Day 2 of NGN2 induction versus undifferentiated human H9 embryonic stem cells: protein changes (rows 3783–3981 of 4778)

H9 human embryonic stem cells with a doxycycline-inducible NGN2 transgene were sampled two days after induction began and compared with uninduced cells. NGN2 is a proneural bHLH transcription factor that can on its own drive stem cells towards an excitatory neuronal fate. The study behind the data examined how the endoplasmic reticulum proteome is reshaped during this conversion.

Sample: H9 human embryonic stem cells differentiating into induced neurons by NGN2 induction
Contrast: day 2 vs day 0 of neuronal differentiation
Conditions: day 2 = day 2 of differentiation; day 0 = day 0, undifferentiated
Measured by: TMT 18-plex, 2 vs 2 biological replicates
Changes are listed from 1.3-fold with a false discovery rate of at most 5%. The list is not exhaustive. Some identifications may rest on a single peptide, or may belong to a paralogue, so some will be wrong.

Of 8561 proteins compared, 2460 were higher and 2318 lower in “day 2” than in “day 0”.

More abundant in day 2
gene_name,accession,protein,fold,consistent_replicates,q
NBEAL1,Q6ZS30,Neurobeachin-like protein 1,1.5x,2/2,3e-05
ROGDI,Q9GZN7,Protein rogdi homolog,1.5x,2/2,4e-05
SNX25,Q9H3E2,Sorting nexin-25,1.5x,2/2,6e-05
HACE1,Q8IYU2,E3 ubiquitin-protein ligase HACE1,1.5x,2/2,0.0003
TTBK2,Q6IQ55,Tau-tubulin kinase 2,1.5x,2/2,0.0001
NDUFB3,O43676,NADH dehydrogenase [ubiquinone] 1 beta subcomplex subunit 3,1.5x,2/2,0.0004
ACTR1A,P61163,Alpha-centractin,1.5x,2/2,3e-05
ZNF423,Q2M1K9,Zinc finger protein 423,1.5x,2/2,0.002
TMX3,Q96JJ7,Protein disulfide-isomerase TMX3,1.5x,2/2,0.0002
PLXNB2,O15031,Plexin-B2,1.5x,2/2,6e-05
ARL6IP6,Q8N6S5,ADP-ribosylation factor-like protein 6-interacting protein 6,1.5x,2/2,0.0003
CBARP,Q8N350,Voltage-dependent calcium channel beta subunit-associated regulatory protein,1.5x,2/2,0.0003
TXN2,Q99757,"Thioredoxin, mitochondrial",1.5x,2/2,0.01
VPS16,Q9H269,Vacuolar protein sorting-associated protein 16 homolog,1.5x,2/2,3e-05
PPP3CB,P16298,Serine/threonine-protein phosphatase 2B catalytic subunit beta isoform,1.5x,2/2,0.001
SH3KBP1,Q96B97,SH3 domain-containing kinase-binding protein 1,1.5x,2/2,0.0002
RALGAPB,Q86X10,Ral GTPase-activating protein subunit beta,1.5x,2/2,3e-05
MAP3K3,Q99759,Mitogen-activated protein kinase kinase kinase 3,1.5x,2/2,0.003
PIAS4,Q8N2W9,E3 SUMO-protein ligase PIAS4,1.5x,2/2,3e-05
DVL3,Q92997,Segment polarity protein dishevelled homolog DVL-3,1.5x,2/2,3e-05
ANP32A,P39687,Acidic leucine-rich nuclear phosphoprotein 32 family member A,1.5x,2/2,4e-05
IKBIP,Q70UQ0,Inhibitor of nuclear factor kappa-B kinase-interacting protein,1.5x,2/2,5e-05
RPA3,P35244,Replication protein A 14 kDa subunit,1.5x,2/2,0.0002
RNF146,Q9NTX7,E3 ubiquitin-protein ligase RNF146,1.5x,2/2,0.001
ADI1,Q9BV57,Acireductone dioxygenase,1.5x,2/2,0.0002
ABHD17A,Q96GS6,Alpha/beta hydrolase domain-containing protein 17A,1.5x,2/2,0.0003
SPPL3,Q8TCT6,Signal peptide peptidase-like 3,1.5x,2/2,0.004
VPS35L,Q7Z3J2,VPS35 endosomal protein-sorting factor-like,1.5x,2/2,3e-05
EXT2,Q93063,Exostosin-2,1.5x,2/2,4e-05
GYG1,P46976,Glycogenin-1,1.5x,2/2,0.0004
PCLO,Q9Y6V0,Protein piccolo,1.5x,2/2,0.001
MBD2,Q9UBB5,Methyl-CpG-binding domain protein 2,1.5x,2/2,0.0008
GPC2,Q8N158,Glypican-2,1.5x,2/2,0.001
CLSTN3,Q9BQT9,Calsyntenin-3,1.5x,2/2,0.0006
ENDOD1,O94919,Endonuclease domain-containing 1 protein,1.5x,2/2,0.001
FBXW8,Q8N3Y1,F-box/WD repeat-containing protein 8,1.5x,2/2,0.0002
WWOX,Q9NZC7,WW domain-containing oxidoreductase,1.5x,2/2,0.0002
MINPP1,Q9UNW1,Multiple inositol polyphosphate phosphatase 1,1.5x,2/2,0.006
SLK,Q9H2G2,STE20-like serine/threonine-protein kinase,1.5x,2/2,5e-05
ADK,P55263,Adenosine kinase,1.5x,2/2,4e-05
ALG2,Q9H553,"Alpha-1,3/1,6-mannosyltransferase ALG2",1.5x,2/2,0.0005
CDK17,Q00537,Cyclin-dependent kinase 17,1.5x,2/2,3e-05
PHF21B,Q96EK2,PHD finger protein 21B,1.5x,2/2,0.006
ENC1,O14682,Ectoderm-neural cortex protein 1,1.5x,2/2,0.0009
MTA2,O94776,Metastasis-associated protein MTA2,1.5x,2/2,0.001
MT-ND2,P03891,NADH-ubiquinone oxidoreductase chain 2,1.5x,2/2,0.002
UNC5B,Q8IZJ1,Netrin receptor UNC5B,1.5x,2/2,0.007
PABIR1,Q96E09,PPP2R1A-PPP2R2A-interacting phosphatase regulator 1,1.5x,2/2,0.0003
RMDN1,Q96DB5,Regulator of microtubule dynamics protein 1,1.5x,2/2,3e-05
INPP5B,P32019,"Type II inositol 1,4,5-trisphosphate 5-phosphatase",1.4x,2/2,3e-05
DCTN4,Q9UJW0,Dynactin subunit 4,1.4x,2/2,3e-05
TMEM263,Q8WUH6,Transmembrane protein 263,1.4x,2/2,8e-05
EPS8,Q12929,Epidermal growth factor receptor kinase substrate 8,1.4x,2/2,0.0001
NEIL2,Q969S2,Endonuclease 8-like 2,1.4x,2/2,0.0001
LAMA5,O15230,Laminin subunit alpha-5,1.4x,2/2,9e-05
CFDP1,Q9UEE9,Craniofacial development protein 1,1.4x,2/2,4e-05
SOX11,P35716,Transcription factor SOX-11,1.4x,2/2,0.005
COLEC12,Q5KU26,Collectin-12,1.4x,2/2,0.006
RNASEH2A,O75792,Ribonuclease H2 subunit A,1.4x,2/2,0.0001
IDH3A,P50213,"Isocitrate dehydrogenase [NAD] subunit alpha, mitochondrial",1.4x,2/2,3e-05
EOLA2,Q96DE9,Protein EOLA2,1.4x,2/2,0.0005
ZMIZ1,Q9ULJ6,Zinc finger MIZ domain-containing protein 1,1.4x,2/2,0.0001
TKFC,Q3LXA3,Triokinase/FMN cyclase,1.4x,2/2,3e-05
RABGAP1,Q9Y3P9,Rab GTPase-activating protein 1,1.4x,2/2,3e-05
ZHX1,Q9UKY1,Zinc fingers and homeoboxes protein 1,1.4x,2/2,0.03
TMX1,Q9H3N1,Thioredoxin-related transmembrane protein 1,1.4x,2/2,4e-05
TEAD2,Q15562,Transcriptional enhancer factor TEF-4,1.4x,2/2,0.0003
TSPAN14,Q8NG11,Tetraspanin-14,1.4x,2/2,0.0001
AK1,P00568,Adenylate kinase isoenzyme 1,1.4x,2/2,3e-05
RGS12,O14924,Regulator of G-protein signaling 12,1.4x,2/2,0.0002
RYR2,Q92736,Ryanodine receptor 2,1.4x,2/2,0.009
BCL2L12,Q9HB09,Bcl-2-like protein 12,1.4x,2/2,0.0005
XPNPEP3,Q9NQH7,Xaa-Pro aminopeptidase 3,1.4x,2/2,0.0002
OPHN1,O60890,Oligophrenin-1,1.4x,2/2,0.005
AGL,P35573,Glycogen debranching enzyme,1.4x,2/2,4e-05
BRWD3,Q6RI45,Bromodomain and WD repeat-containing protein 3,1.4x,2/2,0.0003
PLA2G4A,P47712,Cytosolic phospholipase A2,1.4x,2/2,4e-05
CCDC73,Q6ZRK6,Coiled-coil domain-containing protein 73,1.4x,2/2,4e-05
UBA1,P22314,Ubiquitin-like modifier-activating enzyme 1,1.4x,2/2,4e-05
SCYL1,Q96KG9,N-terminal kinase-like protein,1.4x,2/2,4e-05
STX8,Q9UNK0,Syntaxin-8,1.4x,2/2,4e-05
TTPAL,Q9BTX7,Alpha-tocopherol transfer protein-like,1.4x,2/2,0.0001
TECR,Q9NZ01,Very-long-chain enoyl-CoA reductase,1.4x,2/2,4e-05
ELMOD2,Q8IZ81,ELMO domain-containing protein 2,1.4x,2/2,4e-05
UBR1,Q8IWV7,E3 ubiquitin-protein ligase UBR1,1.4x,2/2,7e-05
ANKRD49,Q8WVL7,Ankyrin repeat domain-containing protein 49,1.4x,2/2,4e-05
SPAG9,O60271,C-Jun-amino-terminal kinase-interacting protein 4,1.4x,2/2,4e-05
NCAPD3,P42695,Condensin-2 complex subunit D3,1.4x,2/2,5e-05
MAP3K2,Q9Y2U5,Mitogen-activated protein kinase kinase kinase 2,1.4x,2/2,0.008
PTPN6,P29350,Tyrosine-protein phosphatase non-receptor type 6,1.4x,2/2,0.001
STARD3NL,O95772,STARD3 N-terminal-like protein,1.4x,2/2,0.0003
KLHL15,Q96M94,Kelch-like protein 15,1.4x,2/2,0.01
PPP1CA,P62136,Serine/threonine-protein phosphatase PP1-alpha catalytic subunit,1.4x,2/2,0.002
SSNA1,O43805,Microtubule nucleation factor SSNA1,1.4x,2/2,0.004
OSBPL11,Q9BXB4,Oxysterol-binding protein-related protein 11,1.4x,2/2,5e-05
CYB5R3,P00387,NADH-cytochrome b5 reductase 3,1.4x,2/2,6e-05
CYP2U1,Q7Z449,Cytochrome P450 2U1,1.4x,2/2,0.002
MST1R,Q04912,Macrophage-stimulating protein receptor,1.4x,2/2,0.002
FGFRL1,Q8N441,Fibroblast growth factor receptor-like 1,1.4x,2/2,0.0004
TMEM126A,Q9H061,Transmembrane protein 126A,1.4x,2/2,0.0004

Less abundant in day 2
gene,accession,protein_name,fold,consistent_replicates,q
PCDHGB7,Q9Y5F8,Protocadherin gamma-B7,1.4x,2/2,6e-05
KMT2A,Q03164,Histone-lysine N-methyltransferase 2A,1.4x,2/2,0.0001
C2CD2,Q9Y426,C2 domain-containing protein 2,1.4x,2/2,0.0002
EIF6,P56537,Eukaryotic translation initiation factor 6,1.4x,2/2,8e-05
STAT3,P40763,Signal transducer and activator of transcription 3,1.4x,2/2,6e-05
PARD6G,Q9BYG4,Partitioning defective 6 homolog gamma,1.4x,2/2,0.003
RBMS2,Q15434,"RNA-binding motif, single-stranded-interacting protein 2",1.4x,2/2,6e-05
FRRS1L,Q9P0K9,DOMON domain-containing protein FRRS1L,1.4x,2/2,0.007
CDK12,Q9NYV4,Cyclin-dependent kinase 12,1.4x,2/2,0.0003
WDR62,O43379,WD repeat-containing protein 62,1.4x,2/2,6e-05
RASSF3,Q86WH2,Ras association domain-containing protein 3,1.4x,2/2,0.001
FARS2,O95363,"Phenylalanine--tRNA ligase, mitochondrial",1.4x,2/2,0.0004
LMTK3,Q96Q04,Serine/threonine-protein kinase LMTK3,1.4x,2/2,0.02
MPHOSPH6,Q99547,M-phase phosphoprotein 6,1.4x,2/2,6e-05
EIF3I,Q13347,Eukaryotic translation initiation factor 3 subunit I,1.4x,2/2,0.0002
RAD18,Q9NS91,E3 ubiquitin-protein ligase RAD18,1.4x,2/2,0.0002
NUP210,Q8TEM1,Nuclear pore membrane glycoprotein 210,1.4x,2/2,6e-05
CLP1,Q92989,Polyribonucleotide 5'-hydroxyl-kinase Clp1,1.4x,2/2,7e-05
RNF149,Q8NC42,E3 ubiquitin-protein ligase RNF149,1.4x,2/2,0.001
TSC22D1,Q15714,TSC22 domain family protein 1,1.4x,2/2,0.0001
SPAST,Q9UBP0,Spastin,1.4x,2/2,6e-05
BARGIN,Q6ZT62,Bargin,1.4x,2/2,6e-05
FAM20C,Q8IXL6,Extracellular serine/threonine protein kinase FAM20C,1.4x,2/2,0.004
SYNCRIP,O60506,Heterogeneous nuclear ribonucleoprotein Q,1.4x,2/2,0.0001
DR1,Q01658,Protein Dr1,1.4x,2/2,0.02
LRRC8E,Q6NSJ5,Volume-regulated anion channel subunit LRRC8E,1.4x,2/2,6e-05
IK,Q13123,Protein Red,1.4x,2/2,6e-05
PDIK1L,Q8N165,Serine/threonine-protein kinase PDIK1L,1.4x,2/2,0.007
SCO1,O75880,"Protein SCO1 homolog, mitochondrial",1.4x,2/2,0.0003
PET117,Q6UWS5,"Protein PET117 homolog, mitochondrial",1.4x,2/2,0.001
CLASRP,Q8N2M8,CLK4-associating serine/arginine rich protein,1.4x,2/2,0.001
WRN,Q14191,Bifunctional 3'-5' exonuclease/ATP-dependent helicase WRN,1.4x,2/2,6e-05
FBXO21,O94952,F-box only protein 21,1.4x,2/2,6e-05
TDP2,O95551,Tyrosyl-DNA phosphodiesterase 2,1.4x,2/2,0.0006
GIPC1,O14908,PDZ domain-containing protein GIPC1,1.4x,2/2,0.003
SLC25A3,Q00325,Solute carrier family 25 member 3,1.4x,2/2,6e-05
YTHDC2,Q9H6S0,3'-5' RNA helicase YTHDC2,1.4x,2/2,6e-05
MAP2K1,Q02750,Dual specificity mitogen-activated protein kinase kinase 1,1.4x,2/2,0.001
MRPS6,P82932,Small ribosomal subunit protein bS6m,1.4x,2/2,0.0008
RBM5,P52756,RNA-binding protein 5,1.4x,2/2,6e-05
BCAP31,P51572,B-cell receptor-associated protein 31,1.4x,2/2,6e-05
C1QBP,Q07021,"Complement component 1 Q subcomponent-binding protein, mitochondrial",1.4x,2/2,0.0001
RABIF,P47224,Guanine nucleotide exchange factor MSS4,1.4x,2/2,0.02
SDHB,P21912,"Succinate dehydrogenase [ubiquinone] iron-sulfur subunit, mitochondrial",1.4x,2/2,7e-05
RAB3IL1,Q8TBN0,Guanine nucleotide exchange factor for Rab-3A,1.4x,2/2,0.02
SENP3,Q9H4L4,Sentrin-specific protease 3,1.4x,2/2,0.002
NDRG4,Q9ULP0,Protein NDRG4,1.4x,2/2,0.005
SLC44A1,Q8WWI5,Choline transporter-like protein 1,1.4x,2/2,0.0007
ZNF280B,Q86YH2,Zinc finger protein 280B,1.4x,2/2,0.0003
KLHL4,Q9C0H6,Kelch-like protein 4,1.4x,2/2,0.0007
TAX1BP1,Q86VP1,Tax1-binding protein 1,1.4x,2/2,9e-05
ADPRM,Q3LIE5,Manganese-dependent ADP-ribose/CDP-alcohol diphosphatase,1.4x,2/2,0.02
CEP85,Q6P2H3,Centrosomal protein of 85 kDa,1.4x,2/2,0.0009
DPF2,Q92785,Zinc finger protein ubi-d4,1.4x,2/2,0.0002
MCM7,P33993,DNA replication licensing factor MCM7,1.4x,2/2,7e-05
OGT,O15294,UDP-N-acetylglucosamine--peptide N-acetylglucosaminyltransferase 110 kDa subunit,1.4x,2/2,7e-05
TRIM5,Q9C035,Tripartite motif-containing protein 5,1.4x,2/2,0.0008
ADPRH,P54922,ADP-ribosylhydrolase ARH1,1.4x,2/2,0.0002
PLSCR1,O15162,Phospholipid scramblase 1,1.4x,2/2,0.002
AMD1,P17707,S-adenosylmethionine decarboxylase proenzyme,1.4x,2/2,7e-05
PACSIN2,Q9UNF0,Protein kinase C and casein kinase substrate in neurons protein 2,1.4x,2/2,9e-05
ADH5,P11766,Alcohol dehydrogenase class-3,1.4x,2/2,7e-05
IRS2,Q9Y4H2,Insulin receptor substrate 2,1.4x,2/2,0.007
CKMT1A,P12532,"Creatine kinase U-type, mitochondrial",1.4x,2/2,7e-05
NME2P1,O60361,Putative nucleoside diphosphate kinase,1.4x,2/2,0.0002
NUP155,O75694,Nuclear pore complex protein Nup155,1.4x,2/2,7e-05
GEMIN4,P57678,Gem-associated protein 4,1.4x,2/2,0.0008
KHDRBS3,O75525,"KH domain-containing, RNA-binding, signal transduction-associated protein 3",1.4x,2/2,0.005
PITPNM1,O00562,Membrane-associated phosphatidylinositol transfer protein 1,1.4x,2/2,0.008
RBM4,Q9BWF3,RNA-binding protein 4,1.4x,2/2,0.0003
NLE1,Q9NVX2,Notchless protein homolog 1,1.4x,2/2,0.0002
OBSL1,O75147,Obscurin-like protein 1,1.4x,2/2,0.002
CDC42BPG,Q6DT37,Serine/threonine-protein kinase MRCK gamma,1.4x,2/2,0.003
SCUBE2,Q9NQ36,"Signal peptide, CUB and EGF-like domain-containing protein 2",1.4x,2/2,0.006
PKN1,Q16512,Serine/threonine-protein kinase N1,1.4x,2/2,0.0002
ELP5,Q8TE02,Elongator complex protein 5,1.4x,2/2,7e-05
RPL28,P46779,Large ribosomal subunit protein eL28,1.4x,2/2,0.0002
EIF2B2,P49770,Translation initiation factor eIF2B subunit beta,1.4x,2/2,7e-05
MCM9,Q9NXL9,DNA helicase MCM9,1.4x,2/2,0.0003
SBF2,Q86WG5,Myotubularin-related protein 13,1.4x,2/2,0.0004
CLUAP1,Q96AJ1,Clusterin-associated protein 1,1.4x,2/2,0.0001
NEMF,O60524,Ribosome quality control complex subunit NEMF,1.4x,2/2,7e-05
LRR1,Q96L50,Leucine-rich repeat protein 1,1.4x,2/2,0.001
ARL14EP,Q8N8R7,ARL14 effector protein,1.4x,2/2,0.0002
CDC37,Q16543,Hsp90 co-chaperone Cdc37,1.4x,2/2,7e-05
TEX10,Q9NXF1,Testis-expressed protein 10,1.4x,2/2,7e-05
TSR2,Q969E8,Pre-rRNA-processing protein TSR2 homolog,1.4x,2/2,8e-05
KIF20A,O95235,Kinesin-like protein KIF20A,1.4x,2/2,7e-05
BRD1,O95696,Bromodomain-containing protein 1,1.4x,2/2,0.0003
ARHGAP27,Q6ZUM4,Rho GTPase-activating protein 27,1.4x,2/2,0.002
MOSPD1,Q9UJG1,Motile sperm domain-containing protein 1,1.4x,2/2,0.0002
CPSF2,Q9P2I0,Cleavage and polyadenylation specificity factor subunit 2,1.4x,2/2,0.0002
NUDT3,O95989,Diphosphoinositol polyphosphate phosphohydrolase 1,1.4x,2/2,0.005
SKA2,Q8WVK7,Spindle and kinetochore-associated protein 2,1.4x,2/2,7e-05
SBNO1,A3KN83,Protein strawberry notch homolog 1,1.4x,2/2,7e-05
ALYREF,Q86V81,THO complex subunit 4,1.4x,2/2,7e-05
EIF5A,P63241,Eukaryotic translation initiation factor 5A-1,1.4x,2/2,7e-05
KAT2A,Q92830,Histone acetyltransferase KAT2A,1.4x,2/2,0.0004
KDM5B,Q9UGL1,Lysine-specific demethylase 5B,1.4x,2/2,7e-05